# Homo sapiens Zinc finger protein 48 (ZNF48) [Q96MX3]

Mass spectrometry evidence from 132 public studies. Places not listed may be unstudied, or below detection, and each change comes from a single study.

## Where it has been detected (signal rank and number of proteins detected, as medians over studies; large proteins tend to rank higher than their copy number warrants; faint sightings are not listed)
- embryoid bodies; #1400 of 7200 (1 study)
- 1321N1 cells; #2500 of 11000 (1 study)
- cancer cell lines; #2500 of 7300 (1 study)
- neural progenitor cells; #2500 of 7500 (2 studies, 2000 to 3100)
- Hep3B2.1-7 cells; #2400 of 6600 (1 study)
- peripheral blood leukemia cells; #2300 of 5500 (1 study)
- 293T cells (Homo sapiens with Severe acute respiratory syndrome coronavirus 2); #2900 of 7600 (1 study)
- 293T cells; #2900 of 7600 (1 study)
- JJN-3 cells; #3300 of 8400 (1 study)
- A549 cells (Homo sapiens with Influenza A virus); #3100 of 7100 (2 studies, 2900 to 3300)
- SEM cells; #3600 of 8100 (1 study)
- OVCAR-8 cells; #3200 of 6600 (1 study)
- embryonic stem cells; #3600 of 8300 (2 studies, 2700 to 4600)
- KM12 cells; #3300 of 6700 (1 study)
- iPSC-derived neuronal cells; #3500 of 7600 (1 study)
- hESC-derived organoids; #3400 of 7200 (1 study)
- Huh7 cells (Homo sapiens with Severe acute respiratory syndrome coronavirus 2); #3600 of 7600 (1 study)
- neural stem cells; #3800 of 8400 (2 studies, 3600 to 4100)
- MAST109 cells; #4100 of 8700 (1 study)
- NCI-H929 cells; #4100 of 8500 (1 study)
- induced pluripotent stem cells; #4000 of 7800 (11 studies, middle half 3400 to 4200)
- Ishikawa cells; #3700 of 6800 (1 study)
- pluripotent stem cells; #3400 of 5600 (1 study)
- Calu-3 cells; #3900 of 7400 (1 study)
- Mast97 cells; #4300 of 8700 (1 study)
- iPSC-derived neural cells; #4200 of 8300 (1 study)
- induced neurons; #4200 of 8000 (2 studies, 1500 to 6800)
- RC-K8 cells; #4200 of 7800 (1 study)
- PANC-1 cells; #4400 of 8600 (1 study)
- SNU-423 cells; #3900 of 6600 (1 study)
- MCF7 cells; #4400 of 8300 (5 studies, 3500 to 4600)
- LNCaP AI cells; #4000 of 6700 (1 study)
- OCI-Ly1 cells; #4400 of 7900 (1 study)
- KCNR cells; #4700 of 8700 (1 study)
- cerebral organoids; #3700 of 5400 (1 study)
- SH-SY5Y cells; #4600 of 8600 (8 studies, middle half 4200 to 5300)
- Calu-3 cells (Homo sapiens with Severe acute respiratory syndrome coronavirus 2); #4300 of 7400 (1 study)
- HEK293T cells; #4500 of 8100 (6 studies, 2600 to 6500)
- HCT116 cells; #4500 of 8100 (4 studies, 3500 to 5500)
- NALM-6 cells; #4600 of 8100 (1 study)
- telencephalic organoids; #3900 of 5900 (1 study)
- K562 cells; #4500 of 7500 (4 studies, 3200 to 5500)
- 22Rv1 cells; #4000 of 6100 (2 studies, 3000 to 5100)
- neurons; #4000 of 5800 (1 study)
- BE(2)-C cells; #4500 of 7400 (1 study)
- D283 Med cells; #5200 of 9600 (1 study)
- T-ALL cells; #4600 of 7500 (1 study)
- SK-N-BE(2) cells; #4100 of 6000 (1 study)
- Merkel cell carcinoma xenograft tumor (Homo sapiens with Mus musculus); #5500 of 11000 (1 study)
- SNU-C5 cells (Homo sapiens with Escherichia coli); #5100 of 9100 (1 study)
- HT-29 cells; #4800 of 8000 (2 studies, 3300 to 6300)
- HAP1 cells; #4700 of 7500 (2 studies, 4300 to 5000)
- Caco-2 cells (Homo sapiens with Severe acute respiratory syndrome coronavirus 2); #4700 of 7400 (1 study)
- GSC456 glioblastoma stem cells; #4600 of 7000 (1 study)
- LS180 cells; #5700 of 11000 (1 study)
- SNU-C5 cells; #4900 of 8000 (1 study)
- Caco-2 cells; #4800 of 7400 (1 study)
- HFFF-TERT fibroblasts (Homo sapiens with Human betaherpesvirus 5); #5000 of 7800 (1 study)
- RKO cells; #4800 of 7300 (3 studies, 3300 to 4900)
- HEK293 cells; #5100 of 8100 (13 studies, middle half 4000 to 5300)
- Huh7 cells; #4900 of 7600 (3 studies, 3500 to 6900)
- iPSC-derived midbrain progenitor cells; #4700 of 6700 (1 study)
- HT-1080 cells; #5400 of 8900 (1 study)
- Flp-In T-REx 293 cells; #5200 of 8300 (1 study)
- lentoid bodies; #5600 of 8700 (1 study)
- A549 cells; #5500 of 7900 (1 study)
- HepG2 cells; #5600 of 8200 (2 studies, 5400 to 5800)
- trophectoderm-like cells; #5900 of 8600 (1 study)
- T-REx-293 cells; #6200 of 8900 (1 study)
- prostate cancer cells; #6500 of 9600 (1 study)

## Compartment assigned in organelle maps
- nucleus; NCI-H1568 cells, NCI-H2009 cells, NCI-H727 cells, HEK293 cells, U2OS cells, iNeurons
- high-density nucleosol, including ribosome; HCC827 cells, MCF7 cells, NCI-H322 cells, U251 cells

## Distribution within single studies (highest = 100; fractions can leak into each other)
- autonomic ganglia cancer cell lines 100, upper aerodigestive tract cancer cell lines 38, ovary cancer cell lines 34, bone cancer cell lines 28, down to pleura cancer cell lines 16
- HCC1937 cells 100, MDA-MB-453 cells 92, HCC1599 cells 66, SUM185PE cells 59, down to HCC2157 cells 42
- embryoid bodies 100, induced pluripotent stem cells 74, foreskin fibroblasts 16
- induced pluripotent stem cells 100, HT-29 cells 49, RKO cells 48
- HPB-ALL cells 100, REH cells 72, CCRF-HSB-2 cells 65, LC4-1 cells 64, down to COG-LL-356h cells 34

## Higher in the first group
- embryoid bodies differentiated from human hi12 iPSCs vs human hi12 induced pluripotent stem cells; embryoid bodies vs iPSCs: 1.3-fold (n=3)
- human HEK293 wild-type cells; hypoxia (1% O2, 1 week) vs normoxia (21% O2): 1.5-fold (n=3)
- human HEK293T cells; cysteine-free medium vs complete medium (24 h): 2.5-fold (n=4)
- human Huh7 hepatoma cells; MERS-CoV infection (24 h) vs mock: 1.8-fold (n=3)
- human induced pluripotent stem cells 201B7 vs human dermal fibroblasts HDF1388 in culture; iPSC 201B7 vs parental dermal fibroblasts: quantified only in iPSC (n=3)
- human Ff-I01 iPSCs differentiated into hepatocyte-like cells in 2D culture; day 7 of differentiation vs day 0 iPSCs: 2.1-fold (n=3)
- human Ff-I01 iPSCs differentiated into hepatocyte-like cells in 2D culture; day 9 of differentiation vs day 0 iPSCs: 2.1-fold (n=3)
- human Ff-I01 iPSCs differentiated into hepatocyte-like cells in 2D culture; day 11 of differentiation vs day 0 iPSCs: 1.9-fold (n=3)
- human Jurkat T cells; activation for 6 h vs unstimulated: 1.6-fold (n=3)
- human Jurkat T cells; activation for 18 h vs unstimulated: 1.6-fold (n=3)
- human LUHMES cells differentiated towards neurons in culture; day 15 of differentiation vs day 0, wild type: 1.9-fold (n=3)
- early-stage non-small cell lung cancer tumours; large cell neuroendocrine carcinoma vs adenocarcinoma: 1.6-fold (n=10)
- human RPE1 cells arrested in G1 with palbociclib; palbociclib 6 days vs 2 days: 1.3-fold (n=3)
- human SH-SY5Y neuroblastoma cells; differentiated vs undifferentiated, wild type: 2.1-fold (n=3)
- human U1 promonocytic cells latently infected with HIV-1; DON vs untreated: 1.4-fold (n=3)

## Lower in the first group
- primary B cells isolated from human peripheral blood and cultured; EBV infection (4 days) vs uninfected: 1.6-fold (n=3)
- primary B cells isolated from human peripheral blood and cultured; EBV infection (7 days) vs uninfected: 1.7-fold (n=3)
- primary B cells isolated from human peripheral blood and cultured; EBV infection (14 days) vs uninfected: 2-fold (n=3)
- primary B cells isolated from human peripheral blood and cultured; EBV infection (28 days) vs uninfected: 2.1-fold (n=3)
- 10-week cortical organoids differentiated from human induced pluripotent stem cells vs human induced pluripotent stem cells (UCLiOO017-A-1 line); cortical organoids (IDMA medium) vs undifferentiated iPSCs: 2.6-fold (n=3)
- embryoid bodies differentiated from human HS980 embryonic stem cells vs human HS980 embryonic stem cells; embryoid body differentiation vs undifferentiated stem cells: 1.8-fold (n=3)
- human HCT116 colorectal cancer cells; BRG1 knockout after 8 months vs early time point: 1.4-fold (n=2)
- human HCT116 cells with auxin-inducible degron-tagged UPF1; auxin-induced UPF1 depletion (24 h) vs DMSO: 1.6-fold (n=4)
- human HEK293 cells; COX6B1 knockout vs wild type: 2.4-fold (n=3)
- human HEK293 cells; ATP5F1B knockout vs wild type: 1.8-fold (n=3)
- CD34-positive hematopoietic stem cells from mobilized peripheral blood of healthy donors, expanded in vitro; 14 days on 2D polystyrene vs day 0: 1.8-fold (n=4)
- induced hepatocytes differentiated from human iPSCs in culture vs human induced pluripotent stem cells; induced hepatocytes vs iPSCs, both control: 6.8-fold (n=5)
- human hiPSC-derived Ngn2-induced neurons vs human hiPSCs; Ngn2-induced neurons (18 days) vs hiPSCs: 3.6-fold (n=2)
- H9 human embryonic stem cells differentiating into induced neurons by NGN2 induction; day 1 vs day 0 of neuronal differentiation: 1.7-fold (n=2)
- H9 human embryonic stem cells differentiating into induced neurons by NGN2 induction; day 2 vs day 0 of neuronal differentiation: 2-fold (n=2)
- H9 human embryonic stem cells differentiating into induced neurons by NGN2 induction; day 4 vs day 0 of neuronal differentiation: 1.7-fold (n=2)
- H9 human embryonic stem cells differentiating into induced neurons by NGN2 induction; day 6 vs day 0 of neuronal differentiation: 1.4-fold (n=2); this study has 3 more such comparisons
- human iPSC-derived endothelial cells vs human induced pluripotent stem cells; iPSC-derived endothelial cells (day 21) vs undifferentiated iPSCs: quantified only in iPSC (n=3)
- human induced pluripotent stem cells differentiated into keratinocytes in culture; day 17 of differentiation vs day 0: 2.9-fold (n=5)
- human KOLF2.1J iPSCs differentiated into neurons in culture; day 10 of neuronal differentiation vs undifferentiated iPSCs: 1.9-fold (n=5)
- human KOLF2.1J iPSCs differentiated into neurons in culture; day 14 of neuronal differentiation vs undifferentiated iPSCs: 2.1-fold (n=5)
- human KOLF2.1J iPSCs differentiated into neurons in culture; day 21 of neuronal differentiation vs undifferentiated iPSCs: 2.3-fold (n=5)
- human KOLF2.1J iPSCs differentiated into neurons in culture; day 28 of neuronal differentiation vs undifferentiated iPSCs: 3.7-fold (n=5)
- human MCF7 breast cancer cells; STARD7 shRNA knockdown vs control shRNA: 2.7-fold (n=3)
- human MM.1S multiple myeloma cells; palbociclib (24 h) vs DMSO: 1.4-fold (n=2)
- human PANC-1 pancreatic cancer cells; RMC-7977 (168 h) vs DMSO: 1.5-fold (n=3)
- human PaTu-8902 pancreatic cancer cells; 5 uM brequinar (7 days) vs DMSO: 1.7-fold (n=3)
- human RC-K8 lymphoma cell clones; ZNF217 knockout vs wild type: 1.4-fold (n=4)
- human ReNcell neural stem cells differentiated into neurons; day 8 vs day 0 of neuronal induction, 2D culture: 1.8-fold (n=2)
- human ReNcell neural stem cells differentiated into neurons; day 18 vs day 0 of neuronal induction, 2D culture: 2-fold (n=2)
- human ReNcell neural stem cells differentiated into neurons; day 8 vs day 0 of neuronal induction, 3D culture: 1.5-fold (n=2)
- human ReNcell neural stem cells differentiated into neurons; day 18 vs day 0 of neuronal induction, 3D culture: 1.9-fold (n=2)
- human SKBR3 cells; 10-fold excess cysteine vs complete medium (24 h): 2.3-fold (n=3)
- human SW1222 colorectal cancer cells; hypoxia vs normoxia, both at pH 6.4: 3.5-fold (n=3)
- human SW1222 colorectal cancer cells; acidic pH 6.4 vs pH 7.4, both in hypoxia: 3.1-fold (n=3)

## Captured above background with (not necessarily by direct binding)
- tagged-bait pull-downs from human Flp-In T-REx 293 cells; ADAR1 p110 wild-type bait vs GFP control bait, no interferon: quantified only in p110 WT untreated (n=3)
- tagged-bait pull-downs from human Flp-In T-REx 293 cells; ADAR1 p110 wild-type bait vs GFP control bait, interferon treated: quantified only in p110 WT IFN (n=3)
- tagged-bait pull-downs from human Flp-In T-REx 293 cells; ADAR1 p150 wild-type bait vs GFP control bait, interferon treated: quantified only in p150 WT IFN (n=3)
- anti-IGF2BP3 or control IgG immunoprecipitates from human HCT116 cells; anti-IGF2BP3 pull-down vs control IgG, DMSO vehicle: quantified only in IGF2BP3 DMSO (n=3)
- anti-IGF2BP3 or control IgG immunoprecipitates from human HCT116 cells; anti-IGF2BP3 pull-down vs control IgG, tunicamycin: quantified only in IGF2BP3 tunicamycin (n=3)
- StrepTactin pull-downs from human HEK293 Flp-In T-REx cells; G73,74A FUBI-eS30-StHA pull-down vs HASt-GFP pull-down: quantified only in G73,74A mutant (n=3)
- anti-FLAG pull-downs from human HEK293T cells; FLAG-SCRIB pull-down vs control pull-down: quantified only in SCRIB bait (n=9)
- human 293T cells; organic solvent extraction followed by Ti4+-IMAC capture vs total cell lysate: quantified only in Ti4+-IMAC capture (n=3)
- anti-FLAG pull-downs from human HEK293T cells transfected with N-terminal Strep-Flag-tagged constructs; CEP70 CC1-2 fragment pull-down vs RAF1 control pull-down: quantified only in CEP70 CC1-2 (n=6)
- anti-FLAG pull-downs from human HEK293T cells; Flag-YTHDC1 pull-down vs empty vector pull-down: 3.5-fold (n=3)
- DNA-bait pull-downs from extracts of human acute leukemia cells; wild-type promoter bait vs mutated promoter bait: 4-fold (n=4)
- His6-tagged bait pull-downs on m-IMAC columns from human MCF-7 cell lysate; His6-Max pull-down vs His6-GFP control pull-down: 4.1-fold (n=3, technical repeats)
- neutravidin pull-downs of biotinylated proteins from human NB4 cells expressing BirA ligase; C/EBPα p30-BirA vs BirA alone: quantified only in p30-BirA (n=4)

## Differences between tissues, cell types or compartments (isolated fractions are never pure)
- Homo sapiens; fibroblasts vs iPSCs: 4.3-fold lower (n=3)
- Homo sapiens HEK293F cells; nuclear fraction vs cytoplasmic fraction: quantified only in nucleus input (n=4)
- Homo sapiens; HT-29 cells vs iPSCs: 2-fold lower (n=3)
- Homo sapiens; HUVECs vs iPSCs: quantified only in iPSC (n=3)
- Homo sapiens; PC3 vs 22RV1 cells, both vehicle controls in full medium: quantified only in 22RV1 control (n=2)
- Homo sapiens; RKO cells vs iPSCs: 2-fold lower (n=3)

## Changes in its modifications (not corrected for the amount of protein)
- K166 acetylation (Q96MX3): human HAP1 cells; HDAC3 knockout with catalytically inactive HDAC3 vs wild type: 1.9-fold higher (n=3)
- S416 phosphorylation (Q96MX3): human BT-474 cells; 10% serum (10 min) vs untreated: 130-fold lower (n=4)
- S416 phosphorylation (Q96MX3): human DLD-1 cells; 10% serum (10 min) vs untreated: 310-fold lower (n=4)
- S416 phosphorylation (Q96MX3): human pluripotent stem cells differentiating into cerebral organoids; 4 days vs 0 min of differentiation: 1.4-fold higher (n=4)
- S464 phosphorylation (Q96MX3): human pluripotent stem cells differentiating into cerebral organoids; 8 days vs 0 min of differentiation: 1.9-fold lower (n=4)